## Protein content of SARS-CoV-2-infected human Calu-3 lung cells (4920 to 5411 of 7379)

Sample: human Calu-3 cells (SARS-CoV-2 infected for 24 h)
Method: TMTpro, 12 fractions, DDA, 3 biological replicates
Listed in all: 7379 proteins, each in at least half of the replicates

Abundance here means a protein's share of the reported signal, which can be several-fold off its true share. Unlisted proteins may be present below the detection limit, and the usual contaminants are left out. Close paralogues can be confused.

Rank,Symbol,Amount (ppm)
4920,TTC17,8.4
4921,MED6,8.4
4922,MADD,8.4
4923,ANKZF1,8.4
4924,PHACTR4,8.4
4925,BSPRY,8.4
4926,CTDSPL,8.4
4927,ATRAID,8.4
4928,HLA-B,8.3
4929,EPM2AIP1,8.3
4930,SH3BP5L,8.3
4931,LGALSL,8.3
4932,CCDC127,8.3
4933,ADGRG6,8.3
4934,CUX1,8.3
4935,ZFP36L2,8.3
4936,PLEK2,8.3
4937,GDA,8.3
4938,GPATCH11,8.3
4939,NAA30,8.3
4940,C2orf72,8.3
4941,SLC38A10,8.3
4942,TBCC,8.3
4943,PRDM2,8.3
4944,TOM1L2,8.3
4945,TPK1,8.2
4946,ATXN1L,8.2
4947,SLC30A6,8.2
4948,SMAD3,8.2
4949,FAM169A,8.2
4950,USF1,8.2
4951,WDR7,8.2
4952,SLAIN2,8.2
4953,MAU2,8.2
4954,SYTL1,8.2
4955,EMILIN2,8.2
4956,USF2,8.2
4957,NDUFAF1,8.1
4958,ZNG1B,8.1
4959,ENDOG,8.1
4960,ARK2N,8.1
4961,RUNX1,8.1
4962,CHST13,8.1
4963,KMT2D,8.1
4964,TIMM8B,8.1
4965,ARL6IP4,8.1
4966,PEX26,8.1
4967,UBE2T,8.1
4968,SMG9,8.1
4969,RB1CC1,8.1
4970,MTMR9,8
4971,ZNF574,8
4972,ARL2BP,8
4973,DCAF11,8
4974,TP53,8
4975,COA1,8
4976,KDM5A,8
4977,NMRAL1,8
4978,VPS72,8
4979,PPT2,8
4980,GDAP2,8
4981,B4GAT1,8
4982,STARD9,8
4983,TLCD4,8
4984,CHMP4C,8
4985,N4BP1,8
4986,ANKMY2,8
4987,SETX,8
4988,WDR73,7.9
4989,UBN1,7.9
4990,METTL1,7.9
4991,CTU2,7.9
4992,SARAF,7.9
4993,CETN3,7.9
4994,TNIK,7.9
4995,EPS8L3,7.9
4996,TBC1D10A,7.9
4997,NOPCHAP1,7.9
4998,RNASEH2C,7.9
4999,NOMO1,7.9
5000,CARD19,7.9
5001,PTTG1IP,7.9
5002,CABIN1,7.9
5003,SLX9,7.9
5004,CDK17,7.8
5005,PROSER2,7.8
5006,LGALS2,7.8
5007,OBSL1,7.8
5008,RANBP6,7.8
5009,OSGEP,7.8
5010,SAMD4B,7.8
5011,ZNF579,7.8
5012,SPAG1,7.8
5013,ZNF346,7.8
5014,FCGRT,7.8
5015,SLC7A6OS,7.8
5016,GRK6,7.8
5017,PDSS2,7.8
5018,UBE2D2,7.8
5019,POLB,7.8
5020,B4GALT7,7.7
5021,B3GALT6,7.7
5022,DHPS,7.7
5023,RPUSD3,7.7
5024,PPP3R1,7.7
5025,THAP11,7.7
5026,GLRX,7.7
5027,WDR59,7.7
5028,ESCO1,7.7
5029,PGAP4,7.7
5030,C19orf47,7.7
5031,ME3,7.7
5032,CAV2,7.7
5033,BDH2,7.7
5034,ABCB11,7.6
5035,RAB15,7.6
5036,SMG5,7.6
5037,CNPY4,7.6
5038,DNAH2,7.6
5039,INO80C,7.6
5040,ZCCHC17,7.6
5041,ZNF30,7.6
5042,MYD88,7.6
5043,MSRA,7.6
5044,ABHD6,7.6
5045,STX8,7.6
5046,CEACAM1,7.6
5047,ZNF384,7.6
5048,VMA22,7.6
5049,DOCK6,7.6
5050,SLC39A11,7.6
5051,COBLL1,7.6
5052,ZFHX3,7.6
5053,ELP2,7.5
5054,GRAMD4,7.5
5055,FAH,7.5
5056,STEAP3,7.5
5057,MT-ND2,7.5
5058,CPNE7,7.5
5059,C18orf32,7.5
5060,SYNJ2,7.5
5061,ESS2,7.5
5062,MB21D2,7.5
5063,REPIN1,7.5
5064,PPP1R12C,7.5
5065,TEX2,7.5
5066,SKA1,7.5
5067,ZNF385A,7.5
5068,OXNAD1,7.5
5069,GGPS1,7.5
5070,NRDE2,7.5
5071,PRMT7,7.5
5072,EPHB4,7.5
5073,MAP2K7,7.5
5074,IRF9,7.5
5075,TMA16,7.5
5076,HSP90AA2P,7.4
5077,PRUNE1,7.4
5078,RASAL2,7.4
5079,RSBN1L,7.4
5080,ARAF,7.4
5081,LNPK,7.4
5082,XYLB,7.4
5083,SRGAP1,7.4
5084,UBE2E1,7.4
5085,VPS37B,7.4
5086,CLDND1,7.4
5087,DNASE1L1,7.4
5088,PRR12,7.4
5089,DPCD,7.4
5090,GRAMD2B,7.4
5091,PTGFRN,7.4
5092,SRA1,7.4
5093,B3GALT5,7.3
5094,MMP15,7.3
5095,ZHX3,7.3
5096,MERTK,7.3
5097,NME7,7.3
5098,SHANK2,7.3
5099,PYCARD,7.3
5100,TYSND1,7.3
5101,NFAT5,7.3
5102,RICTOR,7.3
5103,TMEM167A,7.3
5104,ADGRL2,7.3
5105,LZTFL1,7.3
5106,RETREG2,7.3
5107,DNAJB14,7.3
5108,EIF4ENIF1,7.3
5109,GK5,7.3
5110,FCF1,7.3
5111,NAT1,7.3
5112,FKBP7,7.3
5113,SUMO3,7.3
5114,F2RL1,7.3
5115,NECAP2,7.3
5116,FBXO38,7.2
5117,RPP40,7.2
5118,HAX1,7.2
5119,KLC3,7.2
5120,SFXN5,7.2
5121,MON1B,7.2
5122,SMARCAL1,7.2
5123,RNF2,7.2
5124,C2orf49,7.2
5125,LPCAT4,7.2
5126,ZNF22,7.2
5127,SUOX,7.2
5128,PFDN5,7.2
5129,SERINC3,7.2
5130,KTI12,7.2
5131,DIAPH3,7.2
5132,FHIP1B,7.1
5133,TXNDC11,7.1
5134,STK38L,7.1
5135,ACTR1B,7.1
5136,TSR3,7.1
5137,EGLN1,7.1
5138,CXXC1,7.1
5139,CCDC117,7.1
5140,ARHGEF28,7.1
5141,CLP1,7.1
5142,MARCHF5,7.1
5143,ACYP1,7.1
5144,PUSL1,7.1
5145,CMC1,7.1
5146,ARL8A,7.1
5147,MAN2B2,7
5148,SCML2,7
5149,AGO1,7
5150,CHAF1A,7
5151,NCOA6,7
5152,TBC1D10B,7
5153,ORMDL3,7
5154,THAP12,7
5155,KIF20B,7
5156,WDR41,7
5157,SORBS2,7
5158,ZNF800,7
5159,ATP5PF,7
5160,MCUR1,7
5161,TRMU,7
5162,ZYG11B,7
5163,SERPINB9,6.9
5164,LIPT2,6.9
5165,ZCCHC9,6.9
5166,PTGR2,6.9
5167,LAMTOR4,6.9
5168,DCAF6,6.9
5169,ZNF217,6.9
5170,MAFF,6.9
5171,MGAT5,6.9
5172,CENATAC,6.9
5173,DPP8,6.9
5174,FBXL12,6.9
5175,B3GLCT,6.9
5176,ZG16B,6.9
5177,XIAP,6.9
5178,MYO19,6.9
5179,LONP2,6.9
5180,CHMP7,6.9
5181,MLF2,6.9
5182,CLEC16A,6.9
5183,DDX59,6.8
5184,NEDD1,6.8
5185,SRPK2,6.8
5186,RAB33B,6.8
5187,CHRAC1,6.8
5188,A2ML1,6.8
5189,RNASEH1,6.8
5190,CCDC88C,6.8
5191,LRRC8E,6.8
5192,ETNK1,6.8
5193,TAB2,6.8
5194,CLSTN1,6.8
5195,INTS8,6.8
5196,SGSH,6.8
5197,PIK3R2,6.8
5198,NAA16,6.8
5199,APOBEC3C,6.8
5200,ITGA5,6.7
5201,TGFBRAP1,6.7
5202,MAPRE3,6.7
5203,DPH2,6.7
5204,KLHL36,6.7
5205,RFX1,6.7
5206,DHDDS,6.7
5207,MRPS14,6.7
5208,PRKAB1,6.7
5209,DTNBP1,6.7
5210,PMF1,6.7
5211,FBXW11,6.7
5212,SIMC1,6.7
5213,CHURC1,6.6
5214,ZNF652,6.6
5215,GK,6.6
5216,GYG2,6.6
5217,STEEP1,6.6
5218,VMP1,6.6
5219,FTSJ1,6.6
5220,TXNL4B,6.6
5221,PHF8,6.6
5222,STX17,6.6
5223,NAA20,6.6
5224,CIC,6.6
5225,GLB1L2,6.6
5226,CDAN1,6.6
5227,DLG5,6.6
5228,PDK3,6.6
5229,STIM2,6.6
5230,FRA10AC1,6.6
5231,PHC2,6.6
5232,COQ8A,6.5
5233,MAGED1,6.5
5234,NCOA3,6.5
5235,LYPD3,6.5
5236,LRRC14,6.5
5237,MRTFB,6.5
5238,CAP2,6.5
5239,ATP2B4,6.5
5240,RSPRY1,6.5
5241,RMC1,6.5
5242,SUCO,6.5
5243,TEAD1,6.5
5244,SLC30A9,6.5
5245,SELENBP1,6.5
5246,PPP6R2,6.5
5247,FAM32A,6.4
5248,PLEKHA1,6.4
5249,SLC7A2,6.4
5250,SIRT2,6.4
5251,ZFYVE19,6.4
5252,NID1,6.4
5253,RELL1,6.4
5254,RPL36AL,6.4
5255,USP16,6.4
5256,IFI30,6.4
5257,MIER1,6.4
5258,TNFRSF21,6.4
5259,TMEM63B,6.4
5260,CCDC90B,6.4
5261,DCAF8,6.4
5262,SPNS1,6.4
5263,ZC3H8,6.4
5264,TYW1,6.4
5265,JPH1,6.4
5266,HECTD3,6.4
5267,CEBPB,6.3
5268,PIGA,6.3
5269,RSRC2,6.3
5270,MICB,6.3
5271,MDK,6.3
5272,TEAD3,6.3
5273,SUPT7L,6.3
5274,UGT2A3,6.3
5275,CCNB2,6.3
5276,EMSY,6.3
5277,MT-ND4,6.3
5278,MGA,6.3
5279,CAMSAP2,6.3
5280,STARD7,6.3
5281,C6orf89,6.3
5282,KHDC4,6.3
5283,WDR83,6.3
5284,ZCCHC3,6.3
5285,ZNF644,6.2
5286,LPIN3,6.2
5287,TIMM10,6.2
5288,KBTBD2,6.2
5289,NUDT2,6.2
5290,SREBF2,6.2
5291,FOSL1,6.2
5292,SYNGR1,6.2
5293,PRAG1,6.2
5294,TSC22D2,6.2
5295,DEPTOR,6.2
5296,CAAP1,6.2
5297,PHLDB1,6.2
5298,PHLDA2,6.2
5299,STAT6,6.2
5300,SLC7A6,6.2
5301,BORCS6,6.2
5302,HERC5,6.2
5303,GCFC2,6.1
5304,RRAGA,6.1
5305,KNSTRN,6.1
5306,Q6ZSR9,6.1
5307,TAF7,6.1
5308,TBC1D17,6.1
5309,MTARC2,6.1
5310,INTS2,6.1
5311,PTBP2,6.1
5312,PITPNM1,6.1
5313,PUS10,6.1
5314,CARS2,6.1
5315,PDE1C,6.1
5316,CDCA3,6.1
5317,SDSL,6.1
5318,RXRA,6.1
5319,TMED8,6.1
5320,CMTM4,6.1
5321,RARRES1,6.1
5322,PHF10,6.1
5323,ZNF552,6.1
5324,PEX5,6.1
5325,PICK1,6.1
5326,RNF220,6.1
5327,PTDSS2,6
5328,COMMD9,6
5329,MALT1,6
5330,DNMT3B,6
5331,ATXN3,6
5332,TRAPPC8,6
5333,GOLPH3L,6
5334,PATZ1,6
5335,NFYB,6
5336,BSDC1,6
5337,UAP1L1,6
5338,PEX1,6
5339,SAMD4A,6
5340,POMGNT1,6
5341,SRGAP2,6
5342,CDK16,6
5343,TRIO,6
5344,SCLY,5.9
5345,ING1,5.9
5346,PRXL2B,5.9
5347,RABGEF1,5.9
5348,HPS5,5.9
5349,DENND4C,5.9
5350,MGRN1,5.9
5351,KCNN4,5.9
5352,ZDHHC20,5.9
5353,TMUB2,5.9
5354,CASP3,5.9
5355,PLD1,5.9
5356,LRCH4,5.9
5357,TMEM238,5.9
5358,ARHGAP21,5.9
5359,ASPM,5.9
5360,ZBTB7A,5.9
5361,DHRSX,5.9
5362,NT5C,5.9
5363,HYPK,5.8
5364,MYRF,5.8
5365,GAB2,5.8
5366,NXT1,5.8
5367,USP30,5.8
5368,BMPR2,5.8
5369,ZBED1,5.8
5370,FOCAD,5.8
5371,CUL7,5.8
5372,ARID4A,5.8
5373,USP4,5.8
5374,SLCO4A1,5.8
5375,POLR2M,5.8
5376,ANKRD27,5.8
5377,TEP1,5.8
5378,PRR14L,5.8
5379,TRAPPC12,5.8
5380,INPP5A,5.7
5381,RIPOR1,5.7
5382,RGS10,5.7
5383,MSI1,5.7
5384,SLC9A1,5.7
5385,CEP41,5.7
5386,PHF23,5.7
5387,OXR1,5.7
5388,NKIRAS2,5.7
5389,PEX6,5.7
5390,CHD6,5.7
5391,ZFC3H1,5.7
5392,XPO4,5.7
5393,TMEM51,5.7
5394,ZNF703,5.7
5395,GID8,5.7
5396,SETD7,5.7
5397,SLC1A3,5.7
5398,PTPRB,5.7
5399,WBP2,5.7
5400,KLHL7,5.6
5401,POMP,5.6
5402,FNTB,5.6
5403,CTNNAL1,5.6
5404,MCRS1,5.6
5405,RAD18,5.6
5406,DDHD2,5.6
5407,AS3MT,5.6
5408,MICAL1,5.6
5409,MRM2,5.6
5410,KATNA1,5.6
5411,RLF,5.6